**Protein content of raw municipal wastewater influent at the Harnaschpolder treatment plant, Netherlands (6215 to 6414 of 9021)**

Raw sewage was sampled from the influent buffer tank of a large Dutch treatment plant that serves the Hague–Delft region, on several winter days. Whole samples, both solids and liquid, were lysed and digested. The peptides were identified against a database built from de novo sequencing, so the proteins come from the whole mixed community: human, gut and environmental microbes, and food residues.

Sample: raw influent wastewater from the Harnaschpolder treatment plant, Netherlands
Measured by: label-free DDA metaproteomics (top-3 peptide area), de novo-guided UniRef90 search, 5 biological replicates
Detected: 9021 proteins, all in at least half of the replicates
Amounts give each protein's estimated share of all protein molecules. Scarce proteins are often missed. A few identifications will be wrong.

id	protein name	matched species	amount (ppm)
UniRef90_UPI0021CAF7F9	trigger factor		8.7
A0A494T2R2	Flagellar hook protein FlgE		8.7
F7V8L7	Phosphoribosylamine--glycine ligase		8.7
A0A9D8NFL0	Co-chaperonin GroES		8.7
A0A143YJW7	Phosphotransferase system eiib cysteine phosphorylation site		8.7
PKLR	Pyruvate kinase	Gallus gallus	8.7
PKM	Pyruvate kinase PKM	Gallus gallus	8.7
DEO72_LG11g731	Multifunctional fusion protein	Vigna unguiculata	8.7
gpmI	2 3-bisphosphoglycerate-independent phosphoglycerate mutase	Trichococcus ilyis	8.7
AV274_6495	Cysteine proteinase	Blastocystis sp. subtype 1	8.7
UniRef90_UPI00037C40F8	50S ribosomal protein L7/L12		8.7
fadB	Fatty acid oxidation complex subunit alpha	Acinetobacter larvae	8.7
ACIAD3245	Putative ATP-dependent RNA helicase	Acinetobacter baylyi	8.7
A0A9D5QWD7	30S ribosomal protein S1		8.7
UniRef90_UPI002721F204	recombinase RecA		8.7
A0A9X5S797	Porin		8.7
tuf	Elongation factor Tu	Lederbergia citrea	8.7
A0A1N6R061	Phosphoenolpyruvate synthase		8.7
A0A125A1H8	Large ribosomal subunit protein bL12		8.7
UniRef90_UPI002AA8510F	phosphoenolpyruvate carboxykinase (ATP)		8.6
AF77_03660	Ubiquinol cytochrome C oxidoreductase	Aliarcobacter butzleri	8.6
A0A837JHA3	Ubiquinol cytochrome C oxidoreductase		8.6
AF76_01910	Ubiquinol cytochrome C oxidoreductase	Aliarcobacter butzleri	8.6
BHF72_0155	Transketolase C-terminal domain protein	Cloacibacterium normanense	8.6
UniRef90_UPI001D015A6E	flagellin		8.6
A0A1Y3TWZ1	Gluconate 5-dehydrogenase		8.6
RUMCAL_02852	Glutamate dehydrogenase	Ruminococcus callidus	8.6
rpsC	Small ribosomal subunit protein uS3	Trichococcus ilyis	8.6
P58514	Serine protease inhibitor 1	Solanum tuberosum	8.6
purD	Phosphoribosylamine--glycine ligase	Aliarcobacter cryaerophilus	8.6
A0A1Q6JTT5	DNA-directed RNA polymerase subunit beta		8.6
A0A3F3K0A2	60 kDa chaperonin		8.6
KRT27	Keratin, type I cytoskeletal 27	Homo sapiens	8.6
atpG	ATP synthase F1 complex gamma subunit	Arcobacter suis	8.6
A0A024FE34	Enolase		8.6
PsycPRwf_1448	Isocitrate lyase	Psychrobacter sp.	8.6
Rfer_2792	Respiratory nitrate reductase alpha subunit apoprotein	Albidiferax ferrireducens	8.6
prs	Ribose-phosphate pyrophosphokinase	Marseilla massiliensis	8.5
rho	Transcription termination factor Rho	Arcobacter nitrofigilis	8.5
UniRef100_UPI002B469594	porin		8.5
ahal	Outer membrane protein Aha1	Aeromonas caviae	8.5
A0A315D482	Elongation factor Tu		8.5
UniRef100_UPI000D01D5AB	pyruvate kinase		8.5
UniRef100_UPI00100BE9C4	pyruvate kinase		8.5
pyk	Pyruvate kinase	Aliarcobacter cryaerophilus	8.5
UniRef100_UPI001247465E	pyruvate kinase		8.5
pykF	Pyruvate kinase I	Aliarcobacter trophiarum	8.5
UniRef90_UPI00261BD876	50S ribosomal protein L3		8.5
LOC107322040	Myosin heavy chain skeletal muscle adult	Coturnix japonica	8.5
UniRef90_UPI001486B09D	YadA C-terminal domain-containing protein		8.5
A0A239RKG9	Membrane fusion protein multidrug efflux system		8.5
aceE	Pyruvate dehydrogenase E1 component	Acinetobacter baylyi	8.5
A0A920YPL9	Hydroxylamine reductase		8.5
UniRef100_UPI0021B69CBA	flagellin		8.5
UniRef90_UPI00106FC96C	TAT-dependent nitrous-oxide reductase		8.4
A0A0F0E8E2	Nitrous-oxide reductase		8.4
A0A940T656	Glutamate dehydrogenase		8.4
CBP34_02580	Uncharacterized protein	Acidovorax carolinensis	8.4
A0A5B0BQQ8	Large ribosomal subunit protein bL12		8.4
DR980_08560	SusC/RagA family TonB-linked outer membrane protein	Flavobacterium psychrolimnae	8.4
UniRef90_UPI001CC39D5C	cell surface protein		8.4
CUC44_00780	Porin OmpA	Aeromonas lusitana	8.4
A0A1Y4TCN0	Elongation factor G		8.4
UniRef100_UPI0021CA516D	succinate dehydrogenase/fumarate reductase iron-sulfur subunit		8.4
UniRef100_UPI001115CDB4	succinate dehydrogenase/fumarate reductase iron-sulfur subunit		8.4
UniRef100_UPI0022DF4666	succinate dehydrogenase/fumarate reductase iron-sulfur subunit		8.4
UniRef100_UPI000682A5BC	succinate dehydrogenase/fumarate reductase iron-sulfur subunit		8.4
UniRef100_UPI002B49E691	succinate dehydrogenase/fumarate reductase iron-sulfur subunit		8.4
A0A2I8QZU9	Fumarate reductase iron-sulfur subunit		8.4
UniRef100_UPI001B32E944	succinate dehydrogenase/fumarate reductase iron-sulfur subunit		8.4
A0AAE7N401	Succinate dehydrogenase/fumarate reductase iron-sulfur subunit		8.4
UniRef100_UPI00051C5426	succinate dehydrogenase/fumarate reductase iron-sulfur subunit		8.4
UniRef100_UPI002B466C42	succinate dehydrogenase/fumarate reductase iron-sulfur subunit		8.4
UniRef100_UPI00300679DD	succinate dehydrogenase/fumarate reductase iron-sulfur subunit		8.4
AHA_3209	Fumarate reductase iron-sulfur subunit	Aeromonas hydrophila	8.4
A0A2R7PUZ1	Fumarate reductase iron-sulfur subunit		8.4
frdB	Fumarate reductase iron-sulfur subunit	Aeromonas salmonicida	8.4
UniRef100_UPI0024448B15	succinate dehydrogenase/fumarate reductase iron-sulfur subunit		8.4
UniRef100_UPI001FCAE902	succinate dehydrogenase/fumarate reductase iron-sulfur subunit		8.4
I6G90_10720	Fumarate reductase iron-sulfur subunit	Aeromonas allosaccharophila	8.4
UniRef100_UPI0005A8688E	succinate dehydrogenase/fumarate reductase iron-sulfur subunit		8.4
UniRef100_UPI0021D9130D	succinate dehydrogenase/fumarate reductase iron-sulfur subunit		8.4
HMPREF1168_03939	Fumarate reductase iron-sulfur subunit	Aeromonas veronii	8.4
UniRef100_UPI002B49C885	succinate dehydrogenase/fumarate reductase iron-sulfur subunit		8.4
UniRef100_UPI00191D4C3D	succinate dehydrogenase/fumarate reductase iron-sulfur subunit		8.4
G113_07113	Fumarate reductase iron-sulfur subunit	Aeromonas molluscorum	8.4
A0A3B9GRH1	Nucleotidyltransferase		8.4
A0A416VUK9	PDZ domain-containing protein		8.4
A0A145X691	Citrate synthase		8.4
tuf	Elongation factor Tu	Mycoavidus cysteinexigens	8.4
A0A354M7N6	Small ribosomal subunit protein uS2		8.3
UniRef90_UPI001E3F2363	outer membrane beta-barrel protein		8.3
LDHA	L-lactate dehydrogenase A chain	Homo sapiens	8.3
A0A2C9WUG2	Flavohemoprotein		8.3
icd2	Isocitrate dehydrogenase	Pseudoduganella plicata	8.3
tef1	Elongation factor 1-alpha	Sarcopodium macalpinei	8.3
pckA	Phosphoenolpyruvate carboxykinase (ATP)	Butyrivibrio proteoclasticus	8.3
UniRef90_UPI0000110811	CARBOXYPEPTIDASE A		8.3
A0A890VTG7	Heavy chain variable region	Homo sapiens	8.3
ppdK	Pyruvate phosphate dikinase	Anaerosacchariphilus polymeriproducens	8.3
ompA_3	Outer membrane protein A	Klebsiella grimontii	8.3
rpsD	Small ribosomal subunit protein uS4	Azoarcus sp.	8.3
UniRef90_UPI00083020F9	30S ribosomal protein S2		8.2
groEL	Chaperonin GroEL	Mycoavidus cysteinexigens	8.2
rpoC	DNA-directed RNA polymerase subunit beta'	Pustulibacterium marinum	8.2
A0A4Q0Z642	ATP synthase subunit beta		8.2
katG	Catalase-peroxidase	Cloacibacterium normanense	8.2
E0H85_03790	Uncharacterized protein	Acinetobacter terrae	8.2
A0A0M4HA45	Uncharacterized protein		8.2
A0A0E2GKH7	Uncharacterized protein		8.2
FSC09_09695	Uncharacterized protein	Acinetobacter indicus	8.2
A0A4R0E8E3	Uncharacterized protein		8.2
ACNJC6_00377	Uncharacterized protein	Acinetobacter johnsonii	8.2
CU320_05455	Uncharacterized protein	Acinetobacter pseudolwoffii	8.2
F994_01908	Uncharacterized protein	Acinetobacter bohemicus	8.2
groEL	Chaperonin GroEL	Robbsia andropogonis	8.2
UniRef100_UPI001B4248C3	TonB-dependent receptor		8.2
A0A9D9QTR1	TonB-dependent receptor		8.2
A0A2S7JT19	Isocitrate dehydrogenase		8.2
A0A413HYU9	Pyruvate:ferredoxin oxidoreductase		8.2
A0A7S5EV42	IGH c1800_heavy_IGHV3-23_IGHD3-10_IGHJ4	Homo sapiens	8.2
fusA_2	Elongation factor G	Pandoraea sputorum	8.2
A0A8C2QVC4	Elongation factor 1-alpha 2	Capra hircus	8.1
EEF1A2	Elongation factor 1-alpha 2	Homo sapiens	8.1
EEF1A2	Elongation factor 1-alpha 2	Bison bison	8.1
UniRef90_UPI002E24B786	RagB/SusD family nutrient uptake outer membrane protein		8.1
RM51_05325	RagB/SusD domain-containing protein	Chryseobacterium taiwanense	8.1
UniRef100_UPI00069AF147	phosphoenolpyruvate-protein phosphotransferase PtsI		8.1
UniRef100_UPI00244A61C3	phosphoenolpyruvate-protein phosphotransferase PtsI		8.1
UniRef100_UPI0029D812E5	phosphoenolpyruvate-protein phosphotransferase PtsI		8.1
UniRef100_UPI001B320772	phosphoenolpyruvate-protein phosphotransferase PtsI		8.1
UniRef100_UPI0029DB3005	phosphoenolpyruvate-protein phosphotransferase PtsI		8.1
A0A9D5L955	ATP-dependent Clp protease proteolytic subunit		8.1
fusA	Elongation factor G	Zoogloea oleivorans	8.1
A0A1C6E8M3	Small ribosomal subunit protein uS9		8.1
UniRef90_UPI00298E462C	UDP-glucose 4-epimerase GalE		8.1
UniRef90_UPI00261D2B36	OmpA family protein		8.1
UniRef90_UPI0015D0D20D	methionine synthase		8.1
A0A4Q4H0F4	Methionine synthase		8.1
F900_01456	Cobalamin-independent methionine synthase MetE C-terminal/archaeal domain-containing protein	Acinetobacter modestus	8.1
D7V21_06965	Methionine synthase	Acinetobacter guerrae	8.1
A0A385N4E5	Methionine synthase		8.1
AOY20_11510	5-methyltetrahydropteroyltriglutamate--homocysteine methyltransferase	Acinetobacter equi	8.1
A0A4Q5VLP6	Methionine synthase		8.1
A0A031LIS0	5-methyltetrahydropteroyltriglutamate--homocysteine methyltransferase		8.1
BBP83_08285	5-methyltetrahydropteroyltriglutamate--homocysteine methyltransferase	Acinetobacter celticus	8.1
BAA97_p0123	Cobalamin-independent methionine synthase MetE C-terminal/archaeal domain-containing protein	Acinetobacter lwoffii	8.1
UniRef90_UPI00264A3FFC	methionine synthase		8.1
UniRef90_UPI0021C915A4	methionine synthase		8.1
xecA1	2-hydroxypropyl-CoM lyase	Moraxella lacunata	8.1
UniRef90_UPI00156F1D25	ABC transporter substrate-binding protein		8.1
UniRef90_UPI00260F2191	catalase/peroxidase HPI		8.1
A0A5C7QTF2	Catalase-peroxidase		8.1
rplI	Large ribosomal subunit protein bL9	Tolumonas auensis	8.1
L1MNC6	Succinate dehydrogenase or fumarate reductase flavoprotein subunit		8.1
J1M35_01420	PhoX family phosphatase	Ottowia testudinis	8.1
UniRef90_UPI00307E1440	NADP-specific glutamate dehydrogenase		8.1
A0A1C6D3K5	Phosphoenolpyruvate carboxykinase (ATP)		8.1
R6CL77	Alpha-glucan phosphorylase		8
rpoC	DNA-directed RNA polymerase subunit beta'	Alkanindiges hydrocarboniclasticus	8
A0A2V2F949	Elongation factor Tu		8
A0A3R6VDY5	BMC domain-containing protein		8
A0A1Q5MPT8	DNA-binding protein		8
aceA	Isocitrate lyase	Noviherbaspirillum pedocola	8
UniRef100_UPI002FC856C9	porin		8
EDD59_12143	Pyruvate phosphate dikinase	Muricomes intestini	8
ppsA	Phosphoenolpyruvate synthase	Pandoraea pnomenusa	8
UniRef90_UPI0020C67425	pyruvate kinase		8
tig	Trigger factor	Trichococcus ilyis	8
BN536_00926	MGS-like domain-containing protein	Phocaeicola plebeius	8
UniRef90_UPI0028EE3C1C	D-ribose ABC transporter substrate-binding protein		8
OsJ_06084	Cupin type-1 domain-containing protein	Oryza sativa	8
phbB	Acetoacetyl-CoA reductase	Ramlibacter pinisoli	8
EV700_0855	O-acetylhomoserine sulfhydrylase	Fluviicoccus keumensis	8
A0A416G7D8	NADP-dependent malic enzyme		7.9
UniRef90_UPI0025F58F82	pyridoxal phosphate-dependent aminotransferase		7.9
aspC1	Aminotransferase	Flavobacterium branchiophilum	7.9
A0A1H1SNT7	Phosphoenolpyruvate carboxykinase (ATP)		7.9
Tola_0459	Glutamine synthetase	Tolumonas auensis	7.9
DFR45_101546	3-oxoacyl-[acyl-carrier-protein] reductase /acetoacetyl-CoA reductase	Extensimonas vulgaris	7.9
hpf	Ribosome hibernation promoting factor	Trichococcus palustris	7.9
UniRef100_UPI00126000DC	methyl-accepting chemotaxis protein		7.9
UniRef90_UPI000C08C917	type I glyceraldehyde-3-phosphate dehydrogenase		7.9
MUC5AC	Mucin 5AC oligomeric mucus/gel-forming	Homo sapiens	7.9
A0A2E0F4V7	Glutamate dehydrogenase		7.9
A0A1C6H4T5	Lactose-binding protein		7.9
A0A5C2FXP5	IGL c17_light_IGKV2D-28_IGKJ4	Homo sapiens	7.9
rpsE	Small ribosomal subunit protein uS5	Phocaeicola vulgatus	7.9
UniRef100_UPI001CF9EA0F	legumin B-like		7.9
UniRef90_UPI001CF9EA0F	legumin B-like		7.9
atpF	ATP synthase subunit b	Arcobacter cloacae	7.9
M72_07221	Chemotaxis protein CheA	Roseburia faecis	7.9
A0A374TGM6	TonB-dependent receptor		7.9
UniRef100_UPI0021B4CA8D	flagellin		7.9
UniRef90_UPI0021B4CA8D	flagellin		7.9
R9MLK3	Carbohydrate ABC transporter substrate-binding protein		7.8
A0A354CHS4	Chaperonin GroEL		7.8
metH_2	5-methyltetrahydrofolate:corrinoid/iron-sulfur protein co-methyltransferase	Blautia obeum	7.8
etfA_3	Electron transfer flavoprotein large subunit	Anaerostipes hadrus	7.8
UniRef90_UPI0028060229	pyruvate phosphate dikinase		7.8